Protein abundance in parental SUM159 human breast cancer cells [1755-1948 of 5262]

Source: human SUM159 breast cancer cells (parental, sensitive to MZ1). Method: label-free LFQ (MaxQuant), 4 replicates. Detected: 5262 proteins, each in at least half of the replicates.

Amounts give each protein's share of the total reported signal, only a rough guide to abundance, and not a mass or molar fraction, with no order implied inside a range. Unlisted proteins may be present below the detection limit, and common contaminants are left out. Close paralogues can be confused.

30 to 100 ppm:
Aladin (AAAS); Acetoacetyl-CoA synthetase (AACS); Protein AATF (AATF); 3-ketoacyl-CoA thiolase, peroxisomal (ACAA1); Acireductone dioxygenase (ADI1); Aflatoxin B1 aldehyde reductase member 2 (AKR7A2); Aldehyde dehydrogenase family 16 member A1 (ALDH16A1); AMP deaminase 2 (AMPD2); ADP-ribosylation factor GTPase-activating protein 1 (ARFGAP1); ADP-ribosylation factor GTPase-activating protein 2 (ARFGAP2); LisH domain-containing protein ARMC9 (ARMC9); Ubiquitin-like modifier-activating enzyme ATG7 (ATG7); V-type proton ATPase subunit E 1 (ATP6V1E1/ATP6V1E2); V-type proton ATPase subunit H (ATP6V1H); BAR/IMD domain-containing adapter protein 2 (BAIAP2); Pre-mRNA-splicing factor SPF27 (BCAS2); Dual E2 ubiquitin-conjugating enzyme/E3 ubiquitin-protein ligase BIRC6 (BIRC6); Calcium-regulated heat-stable protein 1 (CARHSP1); Peripheral plasma membrane protein CASK (CASK); CD2-associated protein (CD2AP); CD81 antigen (CD81); Cell division cycle protein 20 homolog (CDC20); Cell division cycle protein 23 homolog (CDC23); Parafibromin (CDC73); CLIP-associating protein 1 (CLASP1); Clustered mitochondria protein homolog (CLUH); Calponin-3 (CNN3); Collagen alpha-1(VII) chain (COL7A1).
COP9 signalosome complex subunit 3 (COPS3); Cleavage and polyadenylation specificity factor subunit 3 (CPSF3); Carnitine O-palmitoyltransferase 2, mitochondrial (CPT2); Cleavage stimulation factor subunit 2 (CSTF2); RNA polymerase-associated protein CTR9 homolog (CTR9); CXXC motif containing zinc binding protein (CZIB); Dynactin subunit 4 (DCTN4); Probable ATP-dependent RNA helicase DDX20 (DDX20); Density-regulated protein (DENR); DNA fragmentation factor subunit alpha (DFFA); Exosome complex exonuclease RRP44 (DIS3); DnaJ homolog subfamily A member 3, mitochondrial (DNAJA3); Dedicator of cytokinesis protein 7 (DOCK7); Protein Dr1 (DR1); Dynein light chain Tctex-type 1 (DYNLT1); Ethylmalonyl-CoA decarboxylase (ECHDC1); Enoyl-CoA delta isomerase 2 (ECI2); Eukaryotic translation initiation factor 1A, X-chromosomal (EIF1AX/EIF1AY); Endoplasmic reticulum membrane protein complex subunit 7 (EMC7); Beta-enolase (ENO3); Ephrin type-A receptor 2 (EPHA2); Epidermal growth factor receptor substrate 15 (EPS15); Epidermal growth factor receptor substrate 15-like 1 (EPS15L1); Endoplasmic reticulum aminopeptidase 2 (ERAP2); Exocyst complex component 4 (EXOC4); Exosome complex component RRP40 (EXOSC3); Exosome complex component RRP41 (EXOSC4); Exosome complex component RRP43 (EXOSC8).
Protein FAM3C (FAM3C); Pre-mRNA 3'-end-processing factor FIP1 (FIP1L1); Peptidyl-prolyl cis-trans isomerase FKBP11 (FKBP11); Peptidyl-prolyl cis-trans isomerase FKBP8 (FKBP8); Peptidyl-prolyl cis-trans isomerase FKBP9 (FKBP9); Guanylate-binding protein 2 (GBP2); PDZ domain-containing protein GIPC1 (GIPC1); Beta-galactosidase (GLB1); Guanine nucleotide-binding protein G(s) subunit alpha isoforms short (GNAS); Guanine nucleotide-binding protein-like 1 (GNL1); Gephyrin (GPHN); Glutamate-rich WD repeat-containing protein 1 (GRWD1); Huntingtin-interacting protein 1-related protein (HIP1R); Protein HTATIP2 (HTATIP2); Serine protease HTRA1 (HTRA1); Cation-independent mannose-6-phosphate receptor (IGF2R); Integrin-linked kinase-associated serine/threonine phosphatase 2C (ILKAP); Inositol monophosphatase 1 (IMPA1); Integrator complex subunit 7 (INTS7); Importin-11 (IPO11); IST1 homolog (IST1); Kinesin-like protein KIF23 (KIF23); Kinesin light chain 2 (KLC2); Importin subunit alpha-7 (KPNA6); Serine beta-lactamase-like protein LACTB, mitochondrial (LACTB); Inner nuclear membrane protein Man1 (LEMD3); U6 snRNA-associated Sm-like protein LSm6 (LSM6); U6 snRNA-associated Sm-like protein LSm8 (LSM8).
Multiple coagulation factor deficiency protein 2 (MCFD2); Mediator of DNA damage checkpoint protein 1 (MDC1); Midasin (MDN1); Protein MEMO1 (MEMO1); Transport and Golgi organization protein 1 homolog (MIA3); [F-actin]-monooxygenase MICAL2 (MICAL2); Mitochondrial intermediate peptidase (MIPEP); Methylmalonyl-CoA mutase, mitochondrial (MMUT); Molybdenum cofactor sulfurase (MOCOS); Protein MON2 homolog (MON2); 3-mercaptopyruvate sulfurtransferase (MPST); Double-strand break repair protein MRE11 (MRE11); Methylthioribose-1-phosphate isomerase (MRI1); Large ribosomal subunit protein mL39 (MRPL39); Metaxin-2 (MTX2); Unconventional myosin-XVIIIa (MYO18A); Unconventional myosin-VI (MYO6); N-alpha-acetyltransferase 25, NatB auxiliary subunit (NAA25); NAD kinase 2, mitochondrial (NADK2); Neutral cholesterol ester hydrolase 1 (NCEH1); NADH dehydrogenase [ubiquinone] 1 alpha subcomplex subunit 13 (NDUFA13); NADH dehydrogenase [ubiquinone] 1 alpha subcomplex assembly factor 2 (NDUFAF2); Serine/threonine-protein kinase Nek9 (NEK9); RNA-binding protein NOB1 (NOB1); Nucleolar complex protein 4 homolog (NOC4L); Neuropilin-1 (NRP1); 5'-nucleotidase domain-containing protein 2 (NT5DC2); NudC domain-containing protein 2 (NUDCD2).
Nucleoporin p58/p45 (NUP58); Nuclear pore glycoprotein p62 (NUP62); OCIA domain-containing protein 2 (OCIAD2); Opioid growth factor receptor (OGFR); Prolyl 3-hydroxylase 2 (P3H2); 2',5'-phosphodiesterase 12 (PDE12); Proline-, glutamic acid- and leucine-rich protein 1 (PELP1); GPI-anchor transamidase component PIGT (PIGT); Pirin (PIR); Serine/threonine-protein kinase N2 (PKN2); Phosphomevalonate kinase (PMVK); DNA-directed RNA polymerase I subunit RPA34 (POLR1G); Peptidyl-prolyl cis-trans isomerase H (PPIH); Phostensin (PPP1R18); Serine/threonine-protein phosphatase 2A 65 kDa regulatory subunit A beta isoform (PPP2R1B); Serine/threonine-protein phosphatase 2A 56 kDa regulatory subunit delta isoform (PPP2R5D); Interferon-inducible double-stranded RNA-dependent protein kinase activator A (PRKRA); Serine/threonine-protein kinase PRP4 homolog (PRP4K); U4/U6 small nuclear ribonucleoprotein Prp31 (PRPF31); Proteasome activator complex subunit 4 (PSME4); Small ribosomal subunit protein mS39 (PTCD3); Prostaglandin E synthase 2 (PTGES2); Focal adhesion kinase 1 (PTK2); Tyrosine-protein phosphatase non-receptor type 23 (PTPN23); Pumilio homolog 3 (PUM3); PX domain-containing protein kinase-like protein (PXK); Ras-related protein Rab-21 (RAB21); Ras-related protein Rab-23 (RAB23).
Rac GTPase-activating protein 1 (RACGAP1); UV excision repair protein RAD23 homolog A (RAD23A); Ral GTPase-activating protein subunit beta (RALGAPB); Splicing factor 45 (RBM17); E3 ubiquitin-protein ligase RBX1 (RBX1); Radixin (RDX); Transcription factor p65 (RELA); Replication factor C subunit 5 (RFC5); Regulator of microtubule dynamics protein 3 (RMDN3); mRNA cap guanine-N(7) methyltransferase (RNMT); RNA-binding protein with serine-rich domain 1 (RNPS1); Replication protein A 32 kDa subunit (RPA2); Ribosomal protein S6 kinase alpha-1 (RPS6KA1); Ribosomal RNA processing protein 1 homolog B (RRP1B); Ribosome biogenesis regulatory protein homolog (RRS1); Deoxynucleoside triphosphate triphosphohydrolase SAMHD1 (SAMHD1); Secretory carrier-associated membrane protein 1 (SCAMP1); Splicing factor 3A subunit 2 (SF3A2); SH3 domain-binding glutamic acid-rich-like protein 3 (SH3BGRL3); SWI/SNF-related matrix-associated actin-dependent regulator of chromatin subfamily A member 4 (SMARCA4); SWI/SNF-related matrix-associated actin-dependent regulator of chromatin subfamily E member 1 (SMARCE1); U1 small nuclear ribonucleoprotein C (SNRPC); Sorting nexin-12 (SNX12); Sorting nexin-5 (SNX5); Sulfiredoxin-1 (SRXN1); Transcription elongation factor SPT5 (SUPT5H); Tapasin (TAPBP); Triokinase/FMN cyclase (TKFC).
Putative divalent cation/proton antiporter TMEM165 (TMEM165); Protein O-mannosyl-transferase TMTC3 (TMTC3); Tumor necrosis factor alpha-induced protein 2 (TNFAIP2); Elongation factor Ts, mitochondrial (TSFM); Translin-associated protein X (TSNAX); Uveal autoantigen with coiled-coil domains and ankyrin repeats (UACA); NEDD8-activating enzyme E1 catalytic subunit (UBA3); Ubiquitin-associated protein 2 (UBAP2); Ubiquitin-protein ligase E3A (UBE3A); Ubiquitin-protein ligase E3C (UBE3C); Ubiquilin-1 (UBQLN1); Ubiquitin carboxyl-terminal hydrolase isozyme L3 (UCHL3); Uridine-cytidine kinase 2 (UCK2); Ubiquitin carboxyl-terminal hydrolase 24 (USP24); Ubiquitin carboxyl-terminal hydrolase 40 (USP40); Small subunit processome component 20 homolog (UTP20); U3 small nucleolar RNA-associated protein 4 homolog (UTP4); Vacuolar protein sorting-associated protein 33B (VPS33B); Vacuolar protein sorting-associated protein 4A (VPS4A); Vacuolar protein sorting-associated protein 4B (VPS4B); WD repeat-containing protein 82 (WDR82); YTH domain-containing family protein 2 (YTHDF2); YTH domain-containing family protein 3 (YTHDF3); DBIRD complex subunit ZNF326 (ZNF326); Zinc finger protein ZPR1 (ZPR1); Zinc finger Ran-binding domain-containing protein 2 (ZRANB2).